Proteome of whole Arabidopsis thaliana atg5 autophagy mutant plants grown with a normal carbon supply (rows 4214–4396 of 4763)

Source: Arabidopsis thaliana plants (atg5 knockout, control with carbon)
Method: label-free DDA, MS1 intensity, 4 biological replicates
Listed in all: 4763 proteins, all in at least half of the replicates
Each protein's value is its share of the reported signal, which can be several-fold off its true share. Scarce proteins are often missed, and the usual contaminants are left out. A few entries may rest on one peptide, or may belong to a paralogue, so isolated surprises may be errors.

FHA domain-containing protein (At5g38840) | 1.1 ppm
Serine/threonine-protein kinase STY8 (STY8) | 1.1 ppm
Transducin family protein / WD-40 repeat family protein (At3g33530) | 1.1 ppm
Probable UMP-CMP kinase 1 (UMK1) | 1.1 ppm
AT3G18035.1 | 1.1 ppm
Cyclin-dependent kinase B1-2 (CDKB1-2) | 1.1 ppm
Disease resistance protein (TIR-NBS-LRR class) family (At5g45210) | 1.1 ppm
AT5g45020/K21C13_21 (At5g45020) | 1.1 ppm
Probable leucine-rich repeat receptor-like serine/threonine-protein kinase At3g14840 (LRR-RLK) | 1.1 ppm
S-adenosyl-L-methionine-dependent methyltransferases superfamily protein (At3g60910) | 1.1 ppm
pEARLI1-like lipid transfer protein 1 (AZI1) | 1.1 ppm, found in 3 of 4
Bet1-like protein At4g14600 (At4g14600) | 1.1 ppm
Short-chain dehydrogenase reductase 3a (SDR3a) | 1.1 ppm, found in 3 of 4
Cytoplasmic 60S subunit biogenesis factor REI1 homolog 2 (REIL2) | 1.1 ppm
Flavin-containing monooxygenase FMO GS-OX4 (FMOGS-OX4) | 1.1 ppm
AT5G57960.1 | 1.1 ppm
Pre-mRNA cleavage factor Im 25 kDa subunit 2 (CFIS2) | 1.1 ppm
Protein EXPORTIN 1B (XPO1B) | 1.1 ppm
DOUBLE HYBRID PROLINE-RICH PROTEIN 1 (At4g22470) | 1.1 ppm
Protein HOMOLOG OF MAMMALIAN LYST-INTERACTING PROTEIN 5 (LIP5) | 1.1 ppm
ABC transporter C family member 14 (ABCC14) | 1 ppm
Protein TONNEAU 1a (TON1A) | 1 ppm
XMP-specific phosphatase (At2g32150) | 1 ppm
FtsH5 Interacting Protein (At5g02160) | 1 ppm
Annexin D3 (ANN3) | 1 ppm
Stress up-regulated Nod 19 protein (At5g61820) | 1 ppm
Protein C2-DOMAIN ABA-RELATED 7 (CAR7) | 1 ppm
(thale cress) hypothetical protein (At1g28510) | 1 ppm
Uncharacterized protein At5g06220 (At5g06220) | 1 ppm
Tubulin-folding cofactor E (TFCE) | 1 ppm
Glycerol-3-phosphate dehydrogenase SDP6, mitochondrial (SDP6) | 1 ppm
Cysteine-rich repeat secretory protein 55 (CRRSP55) | 1 ppm
Sugar transport protein 4 (STP4) | 1 ppm, found in 3 of 4
Solute carrier family 25 member 44 (At1g72820) | 1 ppm
Lon protease homolog 2, peroxisomal (LON2) | 1 ppm
Long chain acyl-CoA synthetase 2 (LACS2) | 1 ppm
EMBRYO DEFECTIVE 140 (At4g24270) | 1 ppm
[Pyruvate dehydrogenase (acetyl-transferring)] kinase, mitochondrial (PDK) | 1 ppm
Electron transfer flavoprotein-ubiquinone oxidoreductase, mitochondrial (ETFQO) | 1 ppm
(thale cress) hypothetical protein (At1g69340) | 1 ppm
Ascorbate transporter, chloroplastic (PHT4;4) | 1 ppm
Shikimate kinase 2, chloroplastic (SK2) | 1 ppm
Gls protein (DUF810) (At2g20010) | 1 ppm
Probable protein phosphatase 2C 62 (At4g33500) | 0.99 ppm
NADP-dependent malic enzyme 1 (NADP-ME1) | 0.99 ppm
RNA recognition motif-containing protein 1 (At3g54760) | 0.99 ppm
F20P5.9 protein (At1g70190) | 0.99 ppm
Farnesylcysteine lyase (FCLY) | 0.98 ppm
Dormancy-associated protein 1 (DRM1) | 0.98 ppm
fructose-bisphosphatase (At5g64380) | 0.98 ppm, found in 2 of 4
REF/SRPP-like protein At3g05500 (At3g05500) | 0.98 ppm
Alcohol dehydrogenase-like protein (At3g26770) | 0.98 ppm
Putative F-box protein At1g33020 (At1g33020) | 0.97 ppm
Protein DSS1 HOMOLOG ON CHROMOSOME V (DSS1(V)) | 0.97 ppm
Receptor-like protein kinase HERK 1 (HERK1) | 0.97 ppm
Histone acetyltransferase HAC5 (HAC5) | 0.97 ppm
Autophagy-related protein 8h (ATG8H) | 0.96 ppm
TPLATE-associated SH3 domain containing protein (At2g07360) | 0.95 ppm
Uncharacterized protein At4g11270 (At4g11270) | 0.95 ppm
AT4g00090/F6N15_8 (At4g00090) | 0.95 ppm
V-type proton ATPase subunit a1 (VHA-a1) | 0.95 ppm
Translation initiation factor eIF2B subunit delta (At5g38640) | 0.94 ppm
glyoxylase I 7 (At1g80160) | 0.94 ppm
Tyrosine-protein phosphatase RLPH2 (RLPH2) | 0.94 ppm
Ribosome biogenesis protein NOP53 (At2g40430) | 0.94 ppm
Deoxyhypusine synthase (DHS) | 0.94 ppm
PSI-INTERACTING ROOT-CELL ENRICHED 3 (At5g52420) | 0.93 ppm
Pentatricopeptide repeat-containing protein At1g80270, mitochondrial (At1g80270) | 0.93 ppm
Mitogen-activated protein kinase 2 (MPK2) | 0.93 ppm
SKP1-like protein 1B (SKP1B) | 0.93 ppm
Exosome complex component RRP41 homolog (RRP41) | 0.93 ppm
HXXXD-type acyl-transferase family protein (At5g07860) | 0.92 ppm
Superoxide dismutase [Mn] 2, mitochondrial (MSD2) | 0.92 ppm
Protein arginine N-methyltransferase 1.6 (PRMT16) | 0.92 ppm
Mitochondrial metalloendopeptidase OMA1 (OMA1) | 0.91 ppm
At3g52390 (At3g52390) | 0.91 ppm
Mini-chromosome maintenance complex-binding protein (ETG1) | 0.91 ppm
tetratricopeptide repeat 8 (At4g08320) | 0.91 ppm
Pentatricopeptide repeat-containing protein MRL1, chloroplastic (MRL1) | 0.9 ppm
Magnesium transporter MRS2-11, chloroplastic (MRS2-11) | 0.9 ppm
Polyadenylate-binding protein 1 (PABN1) | 0.9 ppm
Peroxisomal ATPase PEX1 (PEX1) | 0.9 ppm
Putative lipid-binding protein At4g00165 (At4g00165) | 0.9 ppm
UDP-glycosyltransferase 76E11 (UGT76E11) | 0.89 ppm
Tubulin-folding cofactor D (TFCD) | 0.89 ppm
Trans-Golgi network-localized SYP41-interacting protein 1 (TNO1) | 0.89 ppm
Glucan endo-1,3-beta-glucosidase 3 (At2g01630) | 0.89 ppm
Glycine-rich protein 3 short isoform (GRP3S) | 0.89 ppm
F5O8.30 protein (At1g23750) | 0.89 ppm
UDP-glycosyltransferase 75B2 (UGT75B2) | 0.88 ppm
Phospholipid-transporting ATPase 3 (ALA3) | 0.88 ppm
Protein LOW PHOTOSYNTHETIC EFFICIENCY 1, chloroplastic (LPE1) | 0.88 ppm
CTLH domain-containing protein (At5g66810) | 0.87 ppm
Probable 6-phosphogluconolactonase 2 (PGL2) | 0.87 ppm
Uncharacterized protein At1g03900 (At1g03900) | 0.87 ppm
Rhodanese-like domain-containing protein 14, chloroplastic (At4g27700) | 0.86 ppm, found in 3 of 4
Glutaredoxin-like protein (At4g08280) | 0.86 ppm
L-ascorbate peroxidase T, chloroplastic (APXT) | 0.86 ppm
Protein SWOLLEN 1 (SWO1) | 0.86 ppm
Fructokinase-like 2, chloroplastic (FLN2) | 0.85 ppm
Cytochrome P450 89A2 (CYP89A2) | 0.85 ppm
Myosin-1 (VIII-1) | 0.85 ppm
Protein LIKE EARLY STARVATION, chloroplastic (LESV) | 0.85 ppm
Mitogen-activated protein kinase kinase 1 (MKK1) | 0.84 ppm
CLP protease regulatory subunit CLPX1, mitochondrial (CLPX1) | 0.84 ppm
Calcium-dependent protein kinase 1 (CPK1) | 0.83 ppm, found in 3 of 4
ERAD-associated E3 ubiquitin-protein ligase component HRD3A (HRD3A) | 0.83 ppm
Protein kinase superfamily protein (At1g48210) | 0.82 ppm, found in 2 of 4
Pathogenesis-related thaumatin superfamily protein (At2g28790) | 0.82 ppm
Chorismate mutase 3, chloroplastic (CM3) | 0.82 ppm, found in 2 of 4
Probable 6-phosphogluconolactonase 1 (PGL1) | 0.82 ppm, found in 2 of 4
Bifunctional protein FolD 1, mitochondrial (FOLD1) | 0.82 ppm
AMSH-like ubiquitin thioesterase 3 (AMSH3) | 0.82 ppm
Mitochondrial uncoupling protein 5 (PUMP5) | 0.82 ppm
Calmodulin-binding transcription activator 1 (CAMTA1) | 0.82 ppm, found in 2 of 4
Inositol-3-phosphate synthase isozyme 1 (IPS1) | 0.81 ppm
IAA-alanine resistance protein 1 (IAR1) | 0.81 ppm, found in 3 of 4
Protein TIC 22-like, chloroplastic (TIC22L) | 0.8 ppm, found in 3 of 4
Heat shock 70 kDa protein 5 (HSP70-5) | 0.8 ppm
Metacaspase-9 (AMC9) | 0.8 ppm
Geranylgeranyl transferase type-2 subunit beta 2 (RGTB2) | 0.8 ppm
Glutathione S-transferase U9 (GSTU9) | 0.8 ppm
Large ribosomal subunit protein eL42z/eL42y (RPL36AA) | 0.79 ppm
Uncharacterized protein At3g18230 (At3g18230) | 0.79 ppm
IAN9-ASSOCIATED PROTEIN1 (At1g18660) | 0.79 ppm
AT2G04039.1 | 0.79 ppm
KDEL-tailed cysteine endopeptidase CEP3 (CEP3) | 0.79 ppm
Uncharacterized oxidoreductase At1g06690, chloroplastic (At1g06690) | 0.79 ppm
At3g05625 (At3g05625) | 0.78 ppm
(thale cress) hypothetical protein (At1g80630) | 0.78 ppm
Probable 6-phosphogluconolactonase 4 (PGL4) | 0.78 ppm
WD repeat-containing protein GTS1 (GTS1) | 0.77 ppm
Probable pectin methyltransferase QUA3 (QUA3) | 0.77 ppm
Carbon-sulfur lyase (At5g16940) | 0.77 ppm
AT5g58110/k21l19_90 (At5g58110) | 0.77 ppm
Ubiquitin carboxyl-terminal hydrolase 24 (UBP24) | 0.77 ppm
Uncharacterized protein (At5g28740) | 0.77 ppm
AT4G20760.2 | 0.76 ppm
Proteasome subunit alpha type-5-A (PAE1) | 0.76 ppm
Ribosome biogenesis regulatory protein homolog (At2g37990) | 0.76 ppm
Elongation factor G-1, mitochondrial (MEFG1) | 0.76 ppm
Auxin efflux carrier component 7 (PIN7) | 0.76 ppm
Ferredoxin-1, chloroplastic (FD1) | 0.76 ppm
Protein DGS1, mitochondrial (DGS1) | 0.74 ppm
Transferring glycosyl group transferase (AT3G23760.1) | 0.74 ppm
tetratricopeptide repeat 3 (At1g04190) | 0.74 ppm
RGA Target 1 (At1g19530) | 0.74 ppm
Pentatricopeptide repeat-containing protein At5g61990, mitochondrial (At5g61990) | 0.74 ppm
At1g80720 (At1g80720) | 0.73 ppm, found in 3 of 4
DEAD-box ATP-dependent RNA helicase 12 (RH12) | 0.73 ppm
Heparanase-like protein 3 (At5g34940) | 0.73 ppm
Galactolipid galactosyltransferase SFR2, chloroplastic (SFR2) | 0.73 ppm
FAM136A-like protein (DUF842) (At1g05730) | 0.73 ppm
Mitochondrial inner membrane protease ATP23 (ATP23) | 0.72 ppm
Transcription repressor OFP16 (OFP16) | 0.72 ppm
Blue copper protein (BCB) | 0.72 ppm
Alanine--glyoxylate aminotransferase 2 homolog 2, mitochondrial (AGT3) | 0.72 ppm
Protein STRICTOSIDINE SYNTHASE-LIKE 5 (SSL5) | 0.72 ppm, found in 3 of 4
Peroxidase 57 (PER57) | 0.71 ppm
Insulin-induced protein (At4g01935) | 0.71 ppm, found in 3 of 4
overly zinc sensitive3 (At2g20330) | 0.71 ppm
Protein-L-isoaspartate O-methyltransferase 1 (PIMT1) | 0.7 ppm
E3 ubiquitin-protein ligase RGLG4 (RGLG4) | 0.7 ppm
Phospholipase D alpha 2 (PLDALPHA2) | 0.7 ppm
Flocculation protein (DUF1296) (At3g07660) | 0.7 ppm
Thyroid Adenoma Associated (At3g55160) | 0.7 ppm
Long-chain-fatty-acid--[acyl-carrier-protein] ligase AEE15, chloroplastic (AAE15) | 0.7 ppm
Nuclear pore complex protein NUP62 (NUP62) | 0.7 ppm
Nuclear pore complex protein NUP50B (NUP50B) | 0.7 ppm
Alpha/beta-Hydrolases superfamily protein (At2g18245) | 0.69 ppm
Uncharacterized protein At4g31340 (At4g31340) | 0.69 ppm
Jacalin-related lectin 9 (JAL9) | 0.69 ppm, found in 3 of 4
OVARIAN TUMOR DOMAIN-containing deubiquitinating enzyme 5 (OTU5) | 0.68 ppm
Glyoxylase I 4 (GLYI4) | 0.68 ppm
Cytochrome P450 71B34 (CYP71B34) | 0.67 ppm
ER membrane protein complex subunit 7 homolog (At4g32130) | 0.67 ppm
Uncharacterized protein At5g22120 (At5g22120) | 0.66 ppm
Importin subunit alpha-9 (IMPA9) | 0.66 ppm
Mitochondrial fission 1 protein A (FIS1A) | 0.66 ppm
T1N6.14 protein (At1g01730) | 0.66 ppm
Protein C2-DOMAIN ABA-RELATED 8 (CAR8) | 0.66 ppm
Peroxisomal membrane protein 11C (PEX11C) | 0.66 ppm, found in 3 of 4
NADPH-dependent aldehyde reductase 2, chloroplastic (ChlADR2) | 0.66 ppm, found in 3 of 4